**Fntb Protein farnesyltransferase subunit beta, Mus musculus**

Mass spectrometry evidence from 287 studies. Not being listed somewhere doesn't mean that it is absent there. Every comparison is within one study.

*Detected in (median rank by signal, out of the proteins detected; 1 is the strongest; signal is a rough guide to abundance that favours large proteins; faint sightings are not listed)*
  small intestine [#1100 of 6900 (1 study)]
  sciatic nerve [#1500 of 5500 (6 studies, 780 to 2200)]
  peripheral nerve [#1100 of 2900 (1 study)]
  pancreatic cancer organoids [#1500 of 5100 (1 study)]
  nucleus pulposus [#1400 of 4300 (1 study)]
  dorsal root ganglion [#2300 of 7900 (3 studies, 2000 to 2400)]
  MII oocytes [#1900 of 5200 (2 studies, 1100 to 2800)]
  retinal progenitor cells [#1900 of 4700 (1 study)]
  late 1-cell embryo [#2000 of 5200 (2 studies, 1200 to 2800)]
  gonadal adipose tissue [#2300 of 6400 (1 study)]
  midbrain [#2000 of 5100 (1 study)]
  late 2-cell embryo [#2100 of 5200 (2 studies, 1400 to 2800)]
  calvarial osteoblasts [#2100 of 4800 (1 study)]
  colon (Mus musculus with Citrobacter rodentium) [#2100 of 4700 (1 study)]
  somites [#2700 of 7500 (1 study)]
  C2C12 cells [#2600 of 7200 (1 study)]
  thoracic aorta [#2800 of 7900 (1 study)]
  brainstem [#2200 of 5000 (2 studies, 2200 to 2300)]
  rectus femoris muscle [#1600 of 2700 (1 study)]
  posterior presomitic mesoderm [#2700 of 7400 (1 study)]
  spinal cord [#1900 of 3500 (3 studies, 920 to 2300)]
  neuroblastoma tumor [#2900 of 8200 (2 studies, 2200 to 3600)]
  neocortex [#2300 of 5100 (1 study)]
  cardiac outflow tract [#2500 of 6200 (1 study)]
  anterior presomitic mesoderm [#2800 of 7500 (1 study)]
  IMG microglial cells [#2800 of 7700 (2 studies, 1800 to 3900)]
  spinal cord stem cell cultures [#2900 of 7700 (1 study)]
  pancreatic islets [#3000 of 8400 (3 studies, 2600 to 3100)]
  preCFU-E bone marrow progenitors [#2200 of 4400 (1 study)]
  soleus muscle [#2300 of 4500 (4 studies, 1800 to 2700)]
  tibialis anterior muscle [#1900 of 3000 (1 study)]
  colon epithelial cells [#2400 of 4700 (1 study)]
  nucleus accumbens [#2700 of 5400 (1 study)]
  saliva [#1900 of 2700 (1 study)]
  hypothalamus [#2900 of 6300 (5 studies, 1700 to 3900)]
  primary myoblasts [#2900 of 6000 (1 study)]
  retina [#2700 of 5400 (6 studies, 1600 to 3100)]
  blood progenitor cells [#3400 of 8300 (1 study)]
  spleen T cells [#2200 of 3300 (1 study)]
  pluripotent stem cells [#3100 of 7000 (1 study)]
  full-grown oocytes [#2200 of 3400 (1 study)]
  brain [#3100 of 6600 (19 studies, middle half 2600 to 3900)]
  skeletal muscle [#2900 of 5600 (4 studies, 1500 to 4300)]
  neural stem cells [#3000 of 6200 (2 studies, 2100 to 3900)]
  cortical cultures [#2500 of 4200 (1 study)]
  oocytes [#2300 of 3700 (3 studies, 2300 to 2800)]
  corpus callosum [#2800 of 5100 (2 studies, 2200 to 3300)]
  cortical cultures (Mus musculus with Human alphaherpesvirus 1) [#2500 of 4100 (1 study)]
  hippocampal neurons [#3300 of 7300 (2 studies, 3200 to 3400)]
  small cell lung cancer cells [#2900 of 5700 (1 study)]
  paw skin [#3200 of 6900 (2 studies, 2800 to 3700)]
  embryo [#2900 of 5400 (2 studies, 2300 to 3400)]
  morula [#2600 of 4300 (2 studies, 2000 to 3200)]
  blastocyst [#2800 of 5200 (2 studies, 2100 to 3500)]
  primary neurons [#3800 of 9200 (1 study)]
  intestine [#2900 of 5300 (2 studies, 1700 to 4100)]
  bone marrow [#3500 of 7600 (2 studies, 2200 to 4700)]
  testis [#3600 of 8400 (3 studies, 1800 to 3800)]
  MIN6 cells [#3600 of 8300 (1 study)]
  striatum [#3100 of 6100 (6 studies, 2300 to 5400)]
  embryonic stem cells [#2800 of 5000 (18 studies, middle half 2500 to 3100)]
  cerebellum [#3300 of 6600 (5 studies, 2400 to 4400)]
  Th2 cells [#3400 of 7200 (2 studies, 3300 to 3500)]
  GT1-7 cells [#2500 of 3700 (1 study)]
  brown adipose tissue [#2800 of 4700 (5 studies, 2500 to 4200)]
  subcutaneous adipose tissue [#3800 of 8700 (1 study)]
  ovary [#3400 of 6900 (2 studies, 2900 to 3900)]
  BV-2 cells [#3200 of 6200 (3 studies, 1600 to 3700)]
  naive CD8+ T cells [#2700 of 4300 (1 study)]
  spinal cord neural stem cells [#3000 of 5400 (1 study)]
  muscle-tendon junction [#2400 of 3400 (1 study)]
  CD4+ T cells [#3400 of 7100 (5 studies, 2700 to 4500)]
  C2C12 myotubes [#3000 of 5400 (2 studies, 1400 to 4600)]
  AML12 cells [#3100 of 5800 (2 studies, 2200 to 4100)]
  muscle stem cells [#3400 of 6900 (1 study)]
  cortical neurons [#3200 of 6000 (3 studies, 3000 to 4200)]
  NIH-3T3 cells [#3100 of 5700 (5 studies, 1500 to 4200)]
  visceral adipose tissue [#3900 of 8700 (1 study)]
  tenocytes [#3300 of 6200 (1 study)]
  aorta [#2800 of 4600 (2 studies, 2700 to 2900)]
  heart [#3000 of 5200 (6 studies, 2500 to 3400)]
  hippocampus [#3200 of 5800 (19 studies, middle half 2700 to 3600)]
  pericytes [#3000 of 5000 (1 study)]
  pancreatic epithelial cells [#3100 of 5400 (1 study)]
  subcutaneous white adipose tissue [#3300 of 6100 (3 studies, 2200 to 4300)]
  gastruloids [#3200 of 5500 (1 study)]
  embryonic fibroblasts [#3600 of 6900 (11 studies, middle half 3200 to 4100)]
  brain endothelial cells [#3400 of 6400 (2 studies, 3300 to 3600)]
  Neuro-2a cells [#3700 of 7200 (2 studies, 3000 to 4300)]
  CLU177 cells [#2800 of 4100 (1 study)]
  cortical neurons (Mus musculus with West Nile virus) [#3000 of 4800 (1 study)]
  large intestine [#3700 of 7300 (1 study)]
  CD8+ T cells [#3600 of 6800 (10 studies, middle half 2800 to 4200)]
  jejunum [#3900 of 7600 (2 studies, 2000 to 5700)]
  epididymal white adipose tissue [#3700 of 6700 (2 studies, 3300 to 4000)]
  astrocytes [#3700 of 6800 (2 studies, 3600 to 3800)]
  B16-F10 cells [#3800 of 7400 (1 study)]
  cerebral cortex [#3700 of 6800 (7 studies, 2800 to 4700)]
  iKras PDAC cells [#3200 of 5100 (1 study)]
  stomach [#3900 of 7700 (3 studies, 3400 to 4500)]
  round spermatids [#3300 of 5200 (1 study)]
  Ba/F3 cells [#3200 of 4900 (1 study)]
  right atrium [#3400 of 5500 (2 studies, 3100 to 3600)]
  neural retina [#3600 of 6200 (2 studies, 3500 to 3600)]
  embryonic cerebral cortex [#3600 of 6200 (2 studies, 2700 to 4400)]
  lung fibroblasts [#3800 of 7100 (1 study)]
  podocytes [#3900 of 7400 (1 study)]
  lung [#3700 of 6500 (10 studies, middle half 3200 to 3900)]
  left atrium [#3300 of 5300 (2 studies, 3100 to 3600)]
  mIMCD3 cells [#3400 of 5400 (1 study)]
  thymus [#4100 of 7900 (2 studies, 4000 to 4300)]
  kidney [#3900 of 6800 (7 studies, 2800 to 4700)]
  glomeruli [#4700 of 9700 (1 study)]
  fibroblasts [#3800 of 6400 (2 studies, 2900 to 4700)]
  T cells [#4200 of 7400 (1 study)]
  thalamus [#4600 of 8800 (1 study)]
  kidney glomerulus [#4600 of 8800 (1 study)]
  diaphragm [#3800 of 6100 (1 study)]
  colon [#4600 of 8800 (3 studies, 3300 to 5100)]
  BMA3.1A7 cells [#3700 of 5500 (1 study)]
  lung tumor [#3700 of 5500 (1 study)]
  head [#3800 of 5800 (1 study)]
  pancreas [#4400 of 7400 (2 studies, 4300 to 4400)]
  cultured microglia [#4200 of 7000 (1 study)]
  spleen [#4600 of 8200 (6 studies, 2500 to 5700)]
  bone marrow-derived macrophages [#4500 of 7800 (3 studies, 3700 to 4900)]
  bone marrow inflammatory monocytes [#4200 of 6700 (1 study)]
  lymph node T cells [#4300 of 7000 (1 study)]
  kidney tubules [#4200 of 6600 (1 study)]
  prefrontal cortex [#3900 of 5700 (2 studies, 3400 to 4500)]
  spermatocytes [#4400 of 7000 (1 study)]
  cortex [#4300 of 6700 (1 study)]
  blood myeloid cells [#4100 of 6000 (1 study)]
  liver [#4500 of 7200 (4 studies, 4000 to 5100)]
  Hepa 1-6 cells [#4800 of 7800 (1 study)]
  gonadal white adipocytes [#4800 of 7600 (1 study)]
  MutuDC cells [#4400 of 6400 (1 study)]
  activated B cells [#4900 of 7800 (2 studies, 4800 to 4900)]
  spinal cord macrophages [#5100 of 8400 (1 study)]
  ML-1 cells [#4700 of 7000 (1 study)]
  forebrain [#4900 of 7600 (1 study)]
  microglia [#5200 of 7400 (3 studies, 4600 to 5800)]

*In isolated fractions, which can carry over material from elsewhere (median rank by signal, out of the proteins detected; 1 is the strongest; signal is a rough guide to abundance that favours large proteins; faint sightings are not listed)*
  hepatic stellate cells, membranes [#67 of 3900 (1 study)]
  hepatic stellate cells, cytosol [#560 of 3100 (1 study)]
  bone marrow, cytoplasm [#2000 of 8000 (1 study)]

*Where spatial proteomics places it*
  cytosol [E14TG2a cells]

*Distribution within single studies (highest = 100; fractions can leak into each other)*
  BV-2 cells 100, cultured microglia 30, microglia 26
  skeletal muscle 100, brain 72, gonadal adipose tissue 60, bone marrow 57, down to lung 24
  sciatic nerve 100, dorsal spinal cord 59, dorsal root ganglion 56, paw skin 24
  fractions of neural stem cells: cytosol 100, whole 50, nucleus 13
  fractions of 4T1 cells: 2800 g pellet 100, large extracellular vesicles 93, blebbisomes 58, small extracellular vesicles 48, down to motile vesicles 24

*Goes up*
  anti-IgM (40 h) vs naive [B cells purified from lymph nodes of adult C57BL/6 mice]: 1.8x (n=3)
  anti-IgM + anti-CD40 (40 h) vs naive [B cells purified from lymph nodes of adult C57BL/6 mice]: 1.7x (n=3)
  anti-IgM + anti-CD40 + IL-4 (40 h) vs naive [B cells purified from lymph nodes of adult C57BL/6 mice]: 1.7x (n=3)
  FOXK1 overexpression vs empty vector, both activated with CD3/CD28 for 48 h [primary CD4+ T cells from mice transduced with a Foxk1 vector vs primary CD4+ T cells from mice transduced with an empty vector]: 1.5x (n=4)
  AGN192403 vs vehicle [anti-CD3-activated CD8 T cells from spleens of OT-I/Cas9 mice, expanded in culture]: 1.6x (n=3)
  CD3/CD28 stimulation for 48 h vs not stimulated, Foxk1 knockout [CD8+ T cells from wild-type mice]: 1.7x (n=4)
  Clpp knockout vs control, both with non-targeting siRNA [immortalized mouse embryonic fibroblasts]: quantified only in CLPP KO (n=3)
  Lonp1 siRNA knockdown (48 h) vs non-targeting siRNA [immortalized mouse embryonic fibroblasts]: quantified only in LONP1 KD (n=3)
  Clpp knockout plus Lonp1 knockdown vs control [immortalized mouse embryonic fibroblasts]: quantified only in CLPP KO + LONP1 KD (n=3)
  48 h vs 0 h [mouse embryonic stem cell-derived gastruloids]: 1.6x (n=3)
  96 h vs 0 h [mouse embryonic stem cell-derived gastruloids]: 1.8x (n=3)
  Pam3CSK4 (100 ng/mL, 6 h) vs untreated [immortalized bone-marrow-derived macrophages from mice]: 2.3x (n=3)
  Pam3CSK4 priming then transfected Kdo2-lipid A vs untreated [immortalized bone-marrow-derived macrophages from mice]: 2.3x (n=3)
  ischemia-reperfusion injury vs sham, both on control diet [kidney of male mice]: 1.6x (n=3)
  ethanol vs untreated, in Bbs4 knockout cells [mouse kidney medullary (KM) cells]: quantified only in Bbs4 KO EtOH (n=3)
  hepatocyte-specific Atg7 knockout vs control [cytoplasmic fraction of livers from 3-month-old C57BL/6 mice]: 7x
  hepatocyte Atg7 knockout with p62 S351A vs control [cytoplasmic fraction of livers from 3-month-old C57BL/6 mice]: 7.3x

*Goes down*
  Myc knockout vs control [splenic follicular B cells from mice, sorted and activated in culture with anti-IgM and IL-4 for 24 h]: 1.8x (n=3)
  TLR9 ligand added vs none, in wild-type B cells stimulated with anti-IgM and anti-CD40 [splenic CD23+ B cells from mice, purified and stimulated in vitro]: 1.3x (n=4)
  blastocyst vs full-grown oocyte [blastocysts from C57BL/6J female x PWK/PhJ male mice, cultured in vitro from 8-cell embryos vs full-grown oocytes of C57BL/6J female mice]: 1.7x (n=2)
  Ant2 knockout vs wild type [CD8 T cells from spleen of mice]: quantified only in Wild type (n=5)
  CYLD-deficient vs wild-type, day 3 of reprogramming [mouse embryonic fibroblasts and early iPSC colonies during reprogramming with Yamanaka factors]: 2.9x (n=3)
  CYLD-deficient vs wild-type, day 4 of reprogramming [mouse embryonic fibroblasts and early iPSC colonies during reprogramming with Yamanaka factors]: 2.1x (n=3)
  wild-type Citrobacter rodentium infection vs uninfected [intestinal epithelial cells isolated from the colon of mice]: 1.4x (n=2)
  4 weeks vs 1 week of age [kidney of C57BL/6J mice]: 1.8x (n=10)
  zygotene vs leptotene spermatocytes [sorted male germ cells from mouse testis]: 2.1x (n=3)
  early pachytene vs zygotene spermatocytes [sorted male germ cells from mouse testis]: 1.5x (n=3)

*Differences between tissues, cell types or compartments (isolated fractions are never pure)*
  MoVes vs large EVs [extracellular vesicles from mouse 4T1 breast cancer cells]: 4.5x lower (n=3)
  isolated brain endothelial cells vs full brain tissue [Mus musculus]: 2x lower (n=4)
  nucleus vs whole cell input [mouse neural stem cells]: 3.7x lower (n=4)
  nucleus vs cytosol [mouse neural stem cells]: 7.4x lower (n=4)